ARO10 (Transaminated amino acid decarboxylase), Saccharomyces cerevisiae

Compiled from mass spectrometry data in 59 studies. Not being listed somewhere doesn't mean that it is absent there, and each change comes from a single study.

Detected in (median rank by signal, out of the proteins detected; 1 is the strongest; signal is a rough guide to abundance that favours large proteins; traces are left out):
cultured cells [no. 890 of 3400 (44 studies, middle half 590 to 1300)]
colonies [no. 1100 of 2500 (1 study)]
meiotic cells [no. 1400 of 2600 (1 study)]

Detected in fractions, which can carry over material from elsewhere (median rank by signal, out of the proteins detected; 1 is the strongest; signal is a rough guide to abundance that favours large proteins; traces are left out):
cultured cells, soluble fraction [no. 640 of 2700 (2 studies, 500 to 780)]
cultured cells, insoluble fraction [no. 830 of 2800 (1 study)]
cultured cells, nucleus [no. 950 of 3300 (1 study)]

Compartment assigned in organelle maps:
cytosol [yeast cells]

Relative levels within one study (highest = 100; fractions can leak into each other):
fractions of cultured cells: whole 100, carbonate-washed membranes 75, ER membranes, Rtn1 immunoisolation 42, crude membranes 38

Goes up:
tunicamycin (4 h) vs untreated [wild-type Saccharomyces cerevisiae cells grown in SCD medium]: 14× (n=4)
tunicamycin (4 h) vs untreated, in rpn4 deletion cells [wild-type Saccharomyces cerevisiae cells grown in SCD medium]: 8.4× (n=4)
42 °C for 30 min vs 25 °C [Saccharomyces cerevisiae cultures (total lysate)]: 2.7× (n=3)
37 °C for 30 min vs 25 °C [soluble fraction of Saccharomyces cerevisiae cultures]: 3.5× (n=6)
37 °C for 30 min then recovery at 25 °C vs 25 °C [soluble fraction of Saccharomyces cerevisiae cultures]: 3.1× (n=3)
42 °C for 30 min then recovery at 25 °C vs 25 °C [soluble fraction of Saccharomyces cerevisiae cultures]: 2× (n=3)
42 °C for 30 min vs 25 °C [insoluble pellet fraction of Saccharomyces cerevisiae cultures]: 9× (n=3)
heat stress 37 °C for 30 min vs 25 °C, both with bortezomib [Saccharomyces cerevisiae cells in culture, treated with bortezomib]: 2.5× (n=3)
42 °C for 60 min vs 25 °C, Hsf1-depleted Msn2/4-deleted cells [Saccharomyces cerevisiae cells]: 10× (n=3)
37 °C for 60 min vs 25 °C, Hsf1-depleted Msn2/4-deleted cells [Saccharomyces cerevisiae cells]: 9.4× (n=3)
Hsf1 depletion with Msn2/Msn4 deletion vs wild type, at 37 °C for 60 min [Saccharomyces cerevisiae cells]: 6.4× (n=3)
Hsf1 depletion with Msn2/Msn4 deletion vs wild type, at 42 °C for 60 min [Saccharomyces cerevisiae cells]: 3.3× (n=3); this study has 4 more such comparisons
PMR1 deletion vs wild type [Saccharomyces cerevisiae cells grown on synthetic minimal glucose medium for 24 h]: 1.4× (n=3)
ubc4 deletion vs wild type [exponentially growing Saccharomyces cerevisiae W303 cells in YEPD medium at 25 °C]: 1.3× (n=3)
heat stress (39 C) vs unstressed [formaldehyde cross-linked total lysate (low-speed clarified) of Saccharomyces cerevisiae cells expressing Myc-tagged Tpk3]: quantified only in heat stress (n=3)
2 h glycerol at 37°C vs glucose, wild type [Saccharomyces cerevisiae BY4741 cells]: 10× (n=4)
pho81 deletion vs wild type, both under phosphate starvation [Saccharomyces cerevisiae W303-derived yeast cells]: 2.5× (n=3)
atg13 pho81 double deletion vs wild type, both under phosphate starvation [Saccharomyces cerevisiae W303-derived yeast cells]: 2.6× (n=3)
8 mM DTT (2 h) vs untreated [whole-cell homogenate of Saccharomyces cerevisiae (strain SSY122) cells grown in SCD medium]: 13× (n=3)
2 ug/ml tunicamycin (3 h) vs untreated [whole-cell homogenate of Saccharomyces cerevisiae (strain SSY122) cells grown in SCD medium]: 23× (n=3)
gid9 deletion vs wild type, both on ethanol [Saccharomyces cerevisiae cells]: 2.7× (n=4)
ethanol vs glucose as carbon source, wild type [Saccharomyces cerevisiae cells]: 250× (n=4)
oleate vs glucose as carbon source [whole cells of Saccharomyces cerevisiae strain BY4741]: 77× (n=4)
glucose starvation in SC medium for 1 h vs exponential growth in glucose medium [haploid Saccharomyces cerevisiae cells grown in SCD medium]: 2× (n=4)
glucose starvation in SC medium for 20 h vs exponential growth in glucose medium [haploid Saccharomyces cerevisiae cells grown in SCD medium]: 1.8× (n=4)

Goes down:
NatB catalytic subunit (naa20) knockout vs wild type, both in synthetic complete medium at 30 °C [BY4741 yeast cells]: 3.3× (n=4)
NatA knockout vs wild type, both grown on glycerol [BY4741 yeast cells]: 3.1× (n=3)
2 h recovery vs YPE growth, wild type [Saccharomyces cerevisiae cells]: 4.4× (n=3)
5 h vs 0 h in sporulation medium [diploid SK1 budding yeast cells]: 9.3× (n=3)
10 h vs 0 h in sporulation medium [diploid SK1 budding yeast cells]: 4.6× (n=3)
ndt80 deletion vs wild type, both at 10 h in sporulation medium [diploid SK1 budding yeast cells]: 1.7× (n=3)
atg13 deletion vs wild type, both under nitrogen starvation [Saccharomyces cerevisiae W303-derived yeast cells]: 1.9× (n=3)
prior heat shock vs no heat shock, 1 h glucose starvation [haploid Saccharomyces cerevisiae cells grown in SCD medium]: 2.1× (n=4)
prior heat shock vs no heat shock, 20 h glucose starvation [haploid Saccharomyces cerevisiae cells grown in SCD medium]: 1.8× (n=4)
37 °C vs 23 °C in wild type [mitochondria isolated from Saccharomyces cerevisiae YPH499 cells]: 1.7× (n=4)

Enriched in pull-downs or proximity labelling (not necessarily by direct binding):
Phb2-FLAG pull-down vs untagged wild-type control, LDS elution [anti-FLAG pull-downs from lysed mitochondria of Saccharomyces cerevisiae]: 2.7× (n=3)